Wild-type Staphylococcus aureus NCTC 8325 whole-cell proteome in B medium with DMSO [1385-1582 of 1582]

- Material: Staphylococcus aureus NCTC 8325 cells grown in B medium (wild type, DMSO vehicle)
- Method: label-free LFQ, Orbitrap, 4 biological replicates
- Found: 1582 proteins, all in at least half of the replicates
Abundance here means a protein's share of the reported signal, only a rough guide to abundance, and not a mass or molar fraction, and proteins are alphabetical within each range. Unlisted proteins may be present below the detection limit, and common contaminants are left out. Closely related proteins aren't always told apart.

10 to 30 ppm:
- ecfA2 (Energy-coupling factor transporter ATP-binding protein EcfA2) [Q2FW35]
- fapR (Transcription factor FapR) [Q2FZ56]
- fdhD (Sulfur carrier protein FdhD) [Q2FVX3]
- graS (Sensor histidine kinase GraS) [Q2G0D9]
- hlgC (Gamma-hemolysin component C) [Q2FVK2]
- hrcA (Heat-inducible transcription repressor HrcA) [Q2FXZ0]
- rnpA (Ribonuclease P protein component) [Q2FUQ1]
- SAOUHSC_00126 (Capsular polysaccharide biosynthesis protein Cap8M) [Q2G1J6]
- SAOUHSC_00199 (Acetate CoA-transferase YdiF) [Q2G1C6]
- SAOUHSC_00247 (Choloylglycine hydrolase/NAAA C-terminal domain-containing protein) [Q2G198]
- SAOUHSC_00293 (NupC/NupG family nucleoside CNT transporter) [Q2G162]
- SAOUHSC_00430 (N-acetyltransferase domain-containing protein) [Q2G0U6]
- SAOUHSC_00618 (Uncharacterized protein) [Q2G0F1]
- SAOUHSC_00663 (N-acetyltransferase domain-containing protein) [Q2G0E2]
- SAOUHSC_00693 (Amino acid ABC transporter ATP-binding/permease protein) [Q2G0B2]
- SAOUHSC_00702 (PPC domain-containing protein) [Q2G0A3]
- SAOUHSC_00731 (Carnitine transport ATP-binding protein OpuCA) [Q2G089]
- SAOUHSC_00736 (Putative lipid kinase SAOUHSC_00736) [Q2G084]
- SAOUHSC_00989 (Aminotransferase) [Q2FZL1]
- SAOUHSC_00995 (Putative acetyltransferase SAOUHSC_00995) [P0A0M9]
- SAOUHSC_01077 (DUF177 domain-containing protein) [Q2FZF3]
- SAOUHSC_01206 (UPF0122 protein SAOUHSC_01206) [Q2FZ47]
- SAOUHSC_01464 (DUF1798 family protein) [Q2FYI3]
- SAOUHSC_01761 (DUF4930 family protein) [Q2FXS4]
- SAOUHSC_02006 (Metal-dependent hydrolase) [Q2G2V9]
- SAOUHSC_02022 (Phage tail fiber protein, putative) [Q2FX74]
- SAOUHSC_02073 (Conserved hypothetical phage protein) [Q2FX32]
- SAOUHSC_02091 (HotDog ACOT-type domain-containing protein) [Q2FX15]
- SAOUHSC_02129 (Staphostatin A domain-containing protein) [Q2G2R7]
- SAOUHSC_02138 (Rhamnogalacturonase A/B/Epimerase-like pectate lyase domain-containing protein) [Q2FWY3]
- SAOUHSC_02154 (ABC transporter, ATP-binding protein, putative) [Q2FWW7]
- SAOUHSC_02330 (Hydroxymethylpyrimidine/phosphomethylpyrimidine kinase) [Q2FWG1]
- SAOUHSC_02400 (PTS system mannitol-specific EIICB component) [Q2FW99]
- SAOUHSC_02450 (PTS system lactose-specific EIICB component) [Q2G2D4]
- SAOUHSC_02467 (Alpha-acetolactate decarboxylase) [Q2FW50]
- SAOUHSC_02472 (AAA+ ATPase domain-containing protein) [Q2FW45]
- SAOUHSC_02551 (N-acetyltransferase domain-containing protein) [Q2FVX2]
- SAOUHSC_02599 (Hex regulon repressor, putative) [Q2FVU3]
- SAOUHSC_02658 (Membrane protein, putative) [Q2FVP4]
- SAOUHSC_02660 (Magnesium transporter CorA family protein) [Q2FVP2]
- SAOUHSC_02679 (Respiratory nitrate reductase, delta subunit, putative) [Q2FVM3]
- SAOUHSC_02685 (Sirohydrochlorin chelatase) [Q2G1V2]
- SAOUHSC_02687 (Formate/nitrite transporter, putative) [Q2G1V0]
- SAOUHSC_02731 (Cation/H+ exchanger transmembrane domain-containing protein) [Q2FVI0]
- SAOUHSC_02759 (DUF1307 domain-containing protein) [Q2FVF5]
- SAOUHSC_02828 (VOC domain-containing protein) [Q2FVA5]
- sceD (Probable transglycosylase SceD) [Q2FWF8]
- tadA (tRNA-specific adenosine deaminase) [Q2G0L9]

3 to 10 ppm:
- arcR (HTH-type transcriptional regulator ArcR) [Q2FUY1]
- arlS (Signal transduction histidine-protein kinase ArlS) [Q9KJN3]
- aroD (3-dehydroquinate dehydratase) [Q2G002]
- asp1 (Accessory Sec system protein Asp1) [Q2FUW3]
- asp2 (Accessory Sec system protein Asp2) [Q2FUW4]
- asp3 (Accessory Sec system protein Asp3) [Q2FUW5]
- cntD (Metal-staphylopine import system ATP-binding protein CntD) [Q2FVF0]
- corA (Magnesium transport protein CorA) [Q2FVR8]
- crtM (4,4'-diapophytoene synthase) [Q2FV59]
- crtP (4,4'-diaponeurosporene oxygenase) [Q2FV57]
- flp (Protein flp) [Q2FVH6]
- graX (Auxiliary protein GraX) [Q2G0E1]
- gtf1 (Glycosyltransferase Gtf1) [Q2FUW7]
- hlgB (Gamma-hemolysin component B) [Q2FVK1]
- hssS (Heme sensor protein HssS) [Q2FVQ8]
- ilvC (Ketol-acid reductoisomerase (NADP(+))) [Q2FWK4]
- isdA (Iron-regulated surface determinant protein A) [Q2FZE9]
- kdpE (Transcriptional regulatory protein KdpE) [Q2FWH6]
- lrgB (Antiholin-like protein LrgB) [P60643]
- mcsA (Protein-arginine kinase activator protein) [Q2G0P7]
- mnhC1 (Na(+)/H(+) antiporter subunit C1) [Q2FZV3]
- mnmM (tRNA (mnm(5)s(2)U34)-methyltransferase) [Q2FXG9]
- nikA (Nickel-binding protein NikA) [Q2G2P5]
- nth (Endonuclease III) [Q2FYH8]
- plc (1-phosphatidylinositol phosphodiesterase) [Q2G1Q2]
- prmC (Release factor glutamine methyltransferase) [Q2FWE1]
- recU (Holliday junction resolvase RecU) [Q2FYI1]
- ribBA (Riboflavin biosynthesis protein RibBA) [Q2FXG1]
- rpmJ (Large ribosomal subunit protein bL36) [Q2FW29]
- SAOUHSC_00003 (Uncharacterized protein) [Q2G276]
- SAOUHSC_00013 (Homoserine O-acetyltransferase) [Q2G2T4]
- SAOUHSC_00037 (FAD/NAD(P)-binding domain-containing protein) [Q2G1R5]
- SAOUHSC_00046 (HTH lysR-type domain-containing protein) [Q2G1Q6]
- SAOUHSC_00053 (Uncharacterized lipoprotein SAOUHSC_00053) [Q2G1Q0]
- SAOUHSC_00057 (Peptidase M20 dimerisation domain-containing protein) [Q2G1P6]
- SAOUHSC_00105 (Phosphonate ABC transporter, substrate-binding protein, putative) [Q2G1L7]
- SAOUHSC_00116 (Tyrosine-protein phosphatase) [Q2G1K6]
- SAOUHSC_00117 (Capsular polysaccharide biosynthesis protein Cap5D, putative) [Q2G1K5]
- SAOUHSC_00125 (Cap5L protein/glycosyltransferase, putative) [Q2G1J7]
- SAOUHSC_00128 (Cap5O protein/UDP-N-acetyl-D-mannosaminuronic acid dehydrogenase) [Q2G1J4]
- SAOUHSC_00129 (UDP-N-acetylglucosamine 2-epimerase (non-hydrolyzing)) [Q2G1J3]
- SAOUHSC_00141 (Na+-translocating membrane potential-generating system MpsC domain-containing protein) [Q2G1I2]
- SAOUHSC_00142 (Formate dehydrogenase) [Q2G1I1]
- SAOUHSC_00144 (Putative long chain fatty acid-CoA ligase VraA) [Q2G1H9]
- SAOUHSC_00167 (Peptide ABC transporter, ATP-binding protein, putative) [Q2G1F8]
- SAOUHSC_00172 (Uncharacterized protein SAOUHSC_00172) [Q2G1F3]
- SAOUHSC_00202 (DUF488 domain-containing protein) [Q2G2P4]
- SAOUHSC_00215 (PTS system component, putative) [Q2G2B6]
- SAOUHSC_00234 (HTH gntR-type domain-containing protein) [Q2G1B1]
- SAOUHSC_00256 (Peptidase C51 domain-containing protein) [Q2G190]
- SAOUHSC_00281 (Formate/nitrite transporter) [Q2G172]
- SAOUHSC_00306 (Protein-ADP-ribose hydrolase) [Q2G149]
- SAOUHSC_00307 (Deacetylase sirtuin-type domain-containing protein) [Q2G148]
- SAOUHSC_00325 (Efem/EfeO family lipoprotein) [Q2G131]
- SAOUHSC_00334 (ABC-2 transporter permease) [Q2G1V6]
- SAOUHSC_00376 (Phage protein) [Q2G0Y5]
- SAOUHSC_00404 (Uncharacterized lipoprotein SAOUHSC_00404) [Q2G0X0]
- SAOUHSC_00434 (Transcriptional regulator, lysR family, putative) [Q2G0U3]
- SAOUHSC_00482 (Septum formation initiator family protein) [Q2G0R4]
- SAOUHSC_00497 (HTH gntR-type domain-containing protein) [Q2G0Q2]
- SAOUHSC_00514 (NYN domain-containing protein) [Q2G2M5]
- SAOUHSC_00558 (Putative acetyl-CoA C-acetyltransferase VraB) [Q2G0K2]
- SAOUHSC_00582 (Rrf2 family transcriptional regulator) [Q2G0I3]
- SAOUHSC_00668 (ABC transporter permease, putative) [Q2G0D7]
- SAOUHSC_00687 (N-acetyltransferase domain-containing protein) [Q2G0B8]
- SAOUHSC_00706 (HTH deoR-type domain-containing protein) [Q2G240]
- SAOUHSC_00713 (Glycosyltransferase 2-like domain-containing protein) [Q2G2T7]
- SAOUHSC_00716 (DoxX family protein) [Q2G2G1]
- SAOUHSC_00724 (Chorismate binding enzyme, putative) [Q2G097]
- SAOUHSC_00751 (CHY-type domain-containing protein) [Q2G070]
- SAOUHSC_00759 (Threonine/serine exporter-like N-terminal domain-containing protein) [Q2G062]
- SAOUHSC_00854 (CNNM transmembrane domain-containing protein) [Q2FZY0]
- SAOUHSC_00862 (DUF1027 domain-containing protein) [Q2FZX3]
- SAOUHSC_00923 (ABC transmembrane type-1 domain-containing protein) [Q2FZR7]
- SAOUHSC_00924 (ABC transmembrane type-1 domain-containing protein) [Q2FZR6]
- SAOUHSC_01021 (ABC transporter domain-containing protein) [Q2FZI3]
- SAOUHSC_01025 (Uncharacterized protein) [Q2FZH9]
- SAOUHSC_01156 (RNA-binding S4 domain-containing protein) [Q2FZ84]
- SAOUHSC_01270 (YlbF family regulator) [Q2FZ01]
- SAOUHSC_01297 (Uncharacterized protein) [Q2FYX6]
- SAOUHSC_01407 (5-bromo-4-chloroindolyl phosphate hydrolase) [Q2FYM8]
- SAOUHSC_01440 (Probable queuosine precursor transporter) [Q2FYK0]
- SAOUHSC_01502 (ATP-dependent DNA helicase RecQ) [Q2FYF0]
- SAOUHSC_01503 (Helicase Helix-turn-helix domain-containing protein) [Q2FYE9]
- SAOUHSC_01572 (Conserved hypothetical phage protein) [Q2FY93]
- SAOUHSC_01583 (Conserved hypothetical phage protein) [Q2FY82]
- SAOUHSC_01609 (Putative aromatic acid exporter C-terminal domain-containing protein) [Q2FY56]
- SAOUHSC_01647 (DUF910 family protein) [Q2FY26]
- SAOUHSC_01650 (5-formyltetrahydrofolate cyclo-ligase) [Q2FY23]
- SAOUHSC_01694 (Methyltransferase domain-containing protein) [Q2G2A0]
- SAOUHSC_01803 (Amino acid permease/ SLC12A domain-containing protein) [Q2FXN2]
- SAOUHSC_01840 (Transglycosylase domain protein) [Q2FXJ4]
- SAOUHSC_01849 (Acetoin utilization protein AcuC) [Q2G292]
- SAOUHSC_01866 (Aminoglycoside phosphotransferase domain-containing protein) [Q2FXI1]
- SAOUHSC_01913 (Nudix hydrolase domain-containing protein) [Q2G2V5]
- SAOUHSC_01950 (Flavoprotein, epiD, putative) [Q2FXB5]
- SAOUHSC_01952 (Lantibiotic epidermin biosynthesis protein EpiB, putative) [Q2FXB3]
- SAOUHSC_01981 (histidine kinase) [Q2FX96]
- SAOUHSC_02023 (Bifunctional autolysin) [Q2FX73]
- SAOUHSC_02044 (Conserved hypothetical phage protein) [Q2FX55]
- SAOUHSC_02064 (Phi ETA orf 25-like protein) [Q2FX36]
- SAOUHSC_02069 (Phi PV83 orf 20-like protein) [Q2FUP6]
- SAOUHSC_02074 (Phi PVL orf 39-like protein) [Q2FX31]
- SAOUHSC_02097 (YihY/virulence factor BrkB family protein) [Q2FX10]
- SAOUHSC_02103 (UPF0421 protein SAOUHSC_02103) [Q2FX03]
- SAOUHSC_02139 (Pyrazinamidase/nicotinamidase, putative) [Q2FWY2]
- SAOUHSC_02148 (DUF1700 domain-containing protein) [Q2FWX3]
- SAOUHSC_02155 (HTH gntR-type domain-containing protein) [Q2FWW6]
- SAOUHSC_02185 (Phi PVL orf 13-like protein) [Q2FWU0]
- SAOUHSC_02205 (Conserved hypothetical phage protein) [Q2FWS5]
- SAOUHSC_02245 (Class I SAM-dependent methyltransferase) [Q2FWN7]
- SAOUHSC_02307 (YdbS-like PH domain-containing protein) [Q2FWI4]
- SAOUHSC_02388 (HTH arsR-type domain-containing protein) [Q2FWB0]
- SAOUHSC_02401 (Uncharacterized protein) [Q2FW98]
- SAOUHSC_02420 (Major facilitator superfamily (MFS) profile domain-containing protein) [Q2FW83]
- SAOUHSC_02458 (DUF3885 domain-containing protein) [Q2FW59]
- SAOUHSC_02468 (Acetolactate synthase, putative) [Q2FW49]
- SAOUHSC_02471 (Uncharacterized protein) [Q2FW46]
- SAOUHSC_02541 (Molybdopterin-guanine dinucleotide biosynthesis protein MobB) [Q2FVY1]
- SAOUHSC_02590 (Amino acid permease/ SLC12A domain-containing protein) [Q2FVV1]
- SAOUHSC_02605 (Peptidase M20 dimerisation domain-containing protein) [Q2FVT7]
- SAOUHSC_02638 (DUF218 domain-containing protein) [Q2FVR4]
- SAOUHSC_02718 (ABC transporter ATP-binding protein) [Q2FVJ2]
- SAOUHSC_02726 (Positive transcriptional activator, putative) [Q2FVI4]
- SAOUHSC_02733 (Membrane protein, putative) [Q2FVH8]
- SAOUHSC_02753 (Membrane protein, putative) [Q2FVG1]
- SAOUHSC_02768 (Staphylopine dehydrogenase CntM) [Q2FVE6]
- SAOUHSC_02783 (Uncharacterized protein SAOUHSC_02783) [Q2FVD0]
- SAOUHSC_02819 (HTH marR-type domain-containing protein) [Q2FVB5]
- SAOUHSC_02832 (ABC transporter domain-containing protein) [Q2FVA1]
- SAOUHSC_02852 (HTH lysR-type domain-containing protein) [Q2FV83]
- SAOUHSC_02858 (Uncharacterized protein) [Q2FV78]
- SAOUHSC_02893 (UPF0291 protein SAOUHSC_02893) [Q2FV46]
- SAOUHSC_02942 (Anaerobic ribonucleoside-triphosphate reductase, putative) [Q2FV02]
- SAOUHSC_02956 (DNA-binding response regulator, putative) [Q2FUY9]
- SAOUHSC_02974 (Uncharacterized protein) [Q2FUX1]
- SAOUHSC_02997 (N-acetyltransferase domain-containing protein) [Q2FUV4]
- SAOUHSC_03027 (Transcription regulator PadR N-terminal domain-containing protein) [Q2FUS4]
- SAOUHSC_03028 (DinB-like domain-containing protein) [Q2FUS3]
- sarV (HTH-type transcriptional regulator SarV) [Q2FVY9]
- sbnB (N-((2S)-2-amino-2-carboxyethyl)-L-glutamate dehydrogenase) [Q2G1N2]
- sbnE (L-2,3-diaminopropanoate--citrate ligase) [Q2G1M9]
- secA2 (Protein translocase subunit SecA 2) [Q2FUW6]
- splC (Serine protease SplC) [Q2FXC4]
- tilS (tRNA(Ile)-lysidine synthase) [Q2G0R2]
- tmcAL (tRNA(Met) cytidine acetate ligase) [Q2FZF4]
- ureC (Urease subunit alpha) [Q2G2K5]
- xerC (Tyrosine recombinase XerC) [Q2FZ30]

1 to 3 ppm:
- SAOUHSC_00139 (Acyl-CoA dehydrogenase) [Q2G1I3]
- SAOUHSC_02596 (Uncharacterized protein) [Q2FVU5]